Title: Aldopentose

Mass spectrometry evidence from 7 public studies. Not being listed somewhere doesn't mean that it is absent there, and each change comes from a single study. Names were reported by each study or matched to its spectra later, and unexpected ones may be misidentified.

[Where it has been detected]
  blood plasma (Homo sapiens) | 2 studies
  liver (Mus musculus) | 1 study
  blood serum (Mus musculus) | 1 study
  heart (Rattus norvegicus) | 1 study
  brain (Rattus norvegicus) | 1 study
  liver (Rattus norvegicus) | 1 study
  blood plasma (Rattus norvegicus) | 1 study
  liver (Sus scrofa) | 1 study

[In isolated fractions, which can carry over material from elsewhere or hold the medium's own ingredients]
  HL-1 cells, culture medium (Mus musculus) | 2 studies

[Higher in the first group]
  human amylin transgenic (HIP) vs wild type, in liver of 1-year-old rats: 1.9x (n=10)

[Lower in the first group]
  human amylin transgenic (HIP) vs wild type, in heart tissue of 1-year-old rats: 1.9x (n=8)
  6 h stretch vs no stretch, MuRF1 shRNA, in culture medium of HL-1 atrial cardiomyocyte cells transduced with MuRF1 shRNA adenovirus: 1.6x (n=6)